Sus scrofa NME7, Nucleoside diphosphate kinase 7

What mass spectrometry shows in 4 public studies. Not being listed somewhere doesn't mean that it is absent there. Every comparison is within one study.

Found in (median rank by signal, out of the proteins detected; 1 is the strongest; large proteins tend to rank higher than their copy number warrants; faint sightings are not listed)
• sperm [#350 of 1700 (1 study)]
• sperm [#420 of 1800 (1 study)]
• pituitary gland [#3500 of 6400 (1 study)]
• pancreatic ductal organoids [#4800 of 8300 (1 study)]